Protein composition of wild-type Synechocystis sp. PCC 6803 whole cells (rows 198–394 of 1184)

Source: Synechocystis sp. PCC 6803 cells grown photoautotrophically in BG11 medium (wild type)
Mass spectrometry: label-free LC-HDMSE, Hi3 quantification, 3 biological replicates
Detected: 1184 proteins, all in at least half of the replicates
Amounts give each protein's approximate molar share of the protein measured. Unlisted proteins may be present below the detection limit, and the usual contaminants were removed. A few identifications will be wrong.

Rank	Gene	Accession	Name	Share (ppm)
198	ilvE	P54691	Probable branched-chain-amino-acid aminotransferase	860
199	tal	P72797	Transaldolase	860
200	clpC	Q55662	ATP-dependent Clp protease regulatory subunit	850
201	rplS	P36239	Large ribosomal subunit protein bL19	850
202	rpmB	P72851	Large ribosomal subunit protein bL28	840
203	gspD	P74189	General secretion pathway protein D	840
204	clpB1	P74459	Chaperone protein ClpB 1	840
205	ssr1528	P74769	Ssr1528 protein	840
206	rpsF	P73636	Small ribosomal subunit protein bS6	840
207	ilvD	P74689	Dihydroxy-acid dehydratase	820
208	htpG	P74702	Chaperone protein HtpG	810
209	slr0001	Q55660	Slr0001 protein	810
210	sll0408	Q55118	Putative thylakoid lumen peptidyl-prolyl cis-trans isomerase sll0408	810
211	nirA	Q55366	Ferredoxin--nitrite reductase	800
212	rpsN	P48944	Small ribosomal subunit protein uS14	790
213	ftsH4	P73437	ATP-dependent zinc metalloprotease FtsH 4	780
214	dapL	Q55828	LL-diaminopimelate aminotransferase	780
215	ndhJ	P19125	NAD(P)H-quinone oxidoreductase subunit J	770
216	slr0729	P72673	Thylakoid-associated protein slr0729	770
217	slr1780	P72777	Ycf54-like protein	770
218	sll0108	P54147	Putative ammonium transporter sll0108	760
219	sll0272	P74394	Sll0272 protein	760
220	sll1762	P73643	Sll1762 protein	750
221	adk1	P73302	Adenylate kinase 1	750
222	ccmA	P72864	Carboxysome formation protein	750
223	rpoZ	P74352	DNA-directed RNA polymerase subunit omega	740
224	natB	Q55387	Periplasmic binding protein of ABC transporter for natural amino acids	740
225	icd	P80046	Isocitrate dehydrogenase [NADP]	740
226	prc	P73458	Carboxyl-terminal protease	720
227	purB	P74384	Adenylosuccinate lyase	720
228	lpdA	P72740	Dihydrolipoyl dehydrogenase	720
229	clpP3	P74467	Probable ATP-dependent Clp protease proteolytic subunit 3	710
230	glnN	P77970	Glutamate--ammonia ligase	710
231	sll0470	Q55847	Sll0470 protein	710
232	sll1979	P73921	Sll1979 protein	710
233	sir	P72854	Sulfite reductase [ferredoxin]	710
234	sll1665	P72805	Sll1665 protein	700
235	pdhB	P73405	Pyruvate dehydrogenase E1 beta subunit	700
236	folE	Q55759	GTP cyclohydrolase 1	700
237	drgA	Q55233	Protein DrgA	700
238	glgB	P52981	1,4-alpha-glucan branching enzyme GlgB	690
239	secD	Q55610	Protein translocase subunit SecD	690
240	rps1b	P74142	Small ribosomal subunit protein bS1B	690
241	sll1785	P73600	Sll1785 protein	680
242	sll1663	P72807	Sll1663 protein	670
243	pdhA	P74490	Pyruvate dehydrogenase E1 component subunit alpha	660
244	ssl0832	P74691	Ssl0832 protein	660
245	slr1506	P73946	Slr1506 protein	660
246	slr0453	P74690	Probable phosphoketolase	660
247	pgm	P74643	Phosphoglucomutase	650
248	tpiA	Q59994	Triosephosphate isomerase	640
249	amiA	P73736	N-acetylmuramoyl-L-alanine amidase	640
250	rnj	P54123	Ribonuclease J	640
251	sll1654	P72817	Universal stress protein Sll1654	640
252	hemC	P73660	Porphobilinogen deaminase	630
253	nusA	P72688	Transcription termination/antitermination protein NusA	630
254	mcpA	P73008	Methyl-accepting chemotaxis protein	630
255	chlI	P51634	Magnesium-chelatase subunit ChlI	620
256	rpsT	P73336	Small ribosomal subunit protein bS20	620
257	rpe	P74061	Ribulose-phosphate 3-epimerase	620
258	lexA	P73722	Transcription regulator LexA	610
259	ftsH2	Q55700	ATP-dependent zinc metalloprotease FtsH 2	610
260	sigC	Q59996	Probable RNA polymerase sigma-C factor	600
261	purH	P74741	Bifunctional purine biosynthesis protein PurH	590
262	slr0947	P74314	OmpR subfamily	590
263	carB	Q55756	Carbamoyl phosphate synthase large chain	590
264	leuB	P73960	3-isopropylmalate dehydrogenase	580
265	acsF1/acsF2	P72584	Magnesium-protoporphyrin IX monomethyl ester [oxidative] cyclase 1	580
266	sll0788	Q55943	Sll0788 protein	580
267	sll0319	P74789	Sll0319 protein	580
268	sll0837	P73762	Sll0837 protein	570
269	sll1390	P74145	Sll1390 protein	570
270	sll1307	P73596	Sll1307 protein	570
271	slr1859	P73609	Anti-sigma factor antagonist	560
272	ndhA	P26522	NAD(P)H-quinone oxidoreductase subunit 1	560
273	mscL	P73553	Large-conductance mechanosensitive channel	560
274	pgi	P52983	Glucose-6-phosphate isomerase	560
275	slr2144	P73681	Slr2144 protein	560
276	argZ	P74535	Bifunctional arginine dihydrolase/ornithine cyclodeaminase ArgZ	550
277	slr1128	P72655	Uncharacterized protein slr1128	550
278	yidC	P74155	Membrane protein insertase YidC	550
279	slr1270	P74182	Slr1270 protein	550
280	sll1483	P74615	Protein sll1483	550
281	slr1846	P73056	Uncharacterized monothiol glutaredoxin ycf64-like	550
282	ycf48	P73069	Photosystem II assembly lipoprotein Ycf48	550
283	psb34	P74067	Photosystem II assembly protein Psb34	540
284	ftsZ	P73456	Cell division protein FtsZ	540
285	ccmK4	P73407	Carboxysome shell protein CcmK4	540
286	cysC	P72940	Probable adenylyl-sulfate kinase	540
287	ilvH	Q55141	Acetolactate synthase small subunit	540
288	rpiA	Q55766	Ribose-5-phosphate isomerase A	530
289	slr0924	Q55386	Slr0924 protein	530
290	slr0591	P74732	Ribonucleoside-diphosphate reductase subunit beta	530
291	slr1600	P72985	Slr1600 protein	530
292	slr1853	P73604	Slr1853 protein	530
293	glgP	P73546	Alpha-1_4 glucan phosphorylase	530
294	ssl0242	P74470	Ssl0242 protein	520
295	rpsU	P48949	Small ribosomal subunit protein bS21	520
296	sll1769	P73628	Thylakoid protein sll1769	520
297	ssl0352	P74795	Ssl0352 protein	520
298	rplQ	P73296	Large ribosomal subunit protein bL17	520
299	gyrB	P77966	DNA gyrase subunit B	510
300	pilJ	P73173	PilJ protein	510
301	sll0577	P74725	Sll0577 protein	510
302	sll1837	P73107	Sll1837 protein	500
303	sll0588	Q55862	Sll0588 protein	500
304	nrtD	P73449	Nitrate transport protein NrtD	490
305	slr1854	P73605	Slr1854 protein	490
306	slr2024	P73243	CheY subfamily	490
307	fabF	P73283	3-oxoacyl-[acyl-carrier-protein] synthase 2	490
308	IAP75	P73472	Chloroplast import-associated channel IAP75	480
309	secE	P38382	Protein translocase subunit SecE	480
310	psaK2	P74564	Photosystem I reaction center subunit PsaK 2	480
311	aspS	P73851	Aspartate--tRNA(Asp/Asn) ligase	480
312	purA	P73290	Adenylosuccinate synthetase	480
313	nusG	P36265	Transcription termination/antitermination protein NusG	480
314	thrC	P73711	Threonine synthase	470
315	pepA	P73971	Probable cytosol aminopeptidase	470
316	lig	P73196	DNA ligase	470
317	slr0013	Q55671	Slr0013 protein	460
318	sll1911	P73253	Sll1911 protein	450
319	slr1855	P73606	Slr1855 protein	450
320	nucH	P72938	Extracellular nuclease	450
321	ispG	P73672	4-hydroxy-3-methylbut-2-en-1-yl diphosphate synthase (ferredoxin)	450
322	sll0039	Q55447	CheY subfamily	450
323	slr6012	Q6YRT3	Slr6012 protein	450
324	minD	Q55900	Septum site-determining protein MinD	450
325	ssb	Q55499	Single-stranded DNA-binding protein 1	450
326	zwf	P73411	Glucose-6-phosphate 1-dehydrogenase	440
327	slr1704	P73207	Slr1704 protein	440
328	sll0064	Q55146	Sll0064 protein	430
329	ndhO	P74771	NAD(P)H-quinone oxidoreductase subunit O	430
330	asd	Q55512	Aspartate-semialdehyde dehydrogenase	430
331	sll1757	P73652	Sll1757 protein	430
332	secA	Q55709	Protein translocase subunit SecA	430
333	acnB	P74582	Aconitate hydratase B	430
334	slr1273	P74185	Slr1273 protein	430
335	ftsH3	P72991	ATP-dependent zinc metalloprotease FtsH 3	430
336	slr1223	P73467	Epimerase family protein slr1223	430
337	ssr1853	P72639	Ssr1853 protein	420
338	sll0576	P74729	HrEpiB	420
339	sll7086	Q6ZEB2	Uncharacterized protein	420
340	infB	P72689	Translation initiation factor IF-2	420
341	dxs	P73067	1-deoxy-D-xylulose-5-phosphate synthase	420
342	ndhI	P26525	NAD(P)H-quinone oxidoreductase subunit I	420
343	aroC	P23353	Chorismate synthase	410
344	slr0670	P72937	Slr0670 protein	410
345	ssl0294	P74786	UPF0426 protein ssl0294	410
346	fabG	P73574	3-oxoacyl-[acyl-carrier-protein] reductase	410
347	gshB	P73493	Glutathione synthetase	410
348	slr1763	P73040	Slr1763 protein	400
349	glgA1	P74521	Glycogen synthase 1	400
350	pheT	P74296	Phenylalanine--tRNA ligase beta subunit	400
351	ribH	P73527	6,7-dimethyl-8-ribityllumazine synthase	400
352	flpA	P74433	Protein FLAP1 homolog A	400
353	petF	P73388	Ferredoxin	400
354	sll1830	P73120	Sll1830 protein	400
355	sll0854	P73746	Sll0854 protein	390
356	rplT	P48957	Large ribosomal subunit protein bL20	390
357	gatA	P73558	Glutamyl-tRNA(Gln) amidotransferase subunit A	390
358	rfbD	P72586	GDP-mannose 4_6-dehydratase	390
359	ytfC	P73037	Peptidyl-prolyl cis-trans isomerase	390
360	nrtC/cmpC	P73450	Nitrate import ATP-binding protein NrtC	390
361	slr1220	P73463	Slr1220 protein	390
362	cphA	P73833	Cyanophycin synthetase	390
363	slr1619	P72897	Slr1619 protein	380
364	slr1139	P73263	Thioredoxin-like protein slr1139	380
365	gst1	P74665	Glutathione S-transferase	380
366	opcA	P73720	Putative OxPP cycle protein OpcA	380
367	ychF	P73886	Ribosome-binding ATPase YchF	370
368	fcl	P72585	GDP-L-fucose synthase	370
369	slr0075	Q55791	Probable ATP-dependent transporter slr0075	370
370	sll1784	P73601	Sll1784 protein	370
371	recA	P74737	Protein RecA	370
372	pbsA1	P72849	Heme oxygenase 1	370
373	leuS	P73274	Leucine--tRNA ligase	370
374	sll1891	P74109	Sll1891 protein	370
375	slr0147	P74446	Slr0147 protein	370
376	ndhN	P74069	NAD(P)H-quinone oxidoreductase subunit N	360
377	gpx1	P74250	Hydroperoxy fatty acid reductase gpx1	360
378	pilM	P74186	Membrane protein	360
379	sepF	P73376	Cell division protein SepF	360
380	sll0041	Q55445	Putative methyl-accepting chemotaxis protein sll0041	360
381	clpP1	P54416	ATP-dependent Clp protease proteolytic subunit 1	360
382	slr1590	P72968	Slr1590 protein	360
383	pyk2	P73534	Pyruvate kinase 2	360
384	pstB1	Q55196	Phosphate import ATP-binding protein PstB 1	360
385	sigA	P74565	RNA polymerase sigma factor SigA	360
386	cphB	P73832	Cyanophycinase	360
387	ssl0461	P73882	Uncharacterized protein ssl0461	350
388	gatB	P74215	Aspartyl/glutamyl-tRNA(Asn/Gln) amidotransferase subunit B	350
389	psbP	P73952	CyanoP	350
390	sll1306	P73597	Sll1306 protein	350
391	rpmI	P48959	Large ribosomal subunit protein bL35	350
392	dapB	P72642	4-hydroxy-tetrahydrodipicolinate reductase	350
393	sphX	Q55200	Protein SphX	350
394	slr1470	P74154	Slr1470 protein	350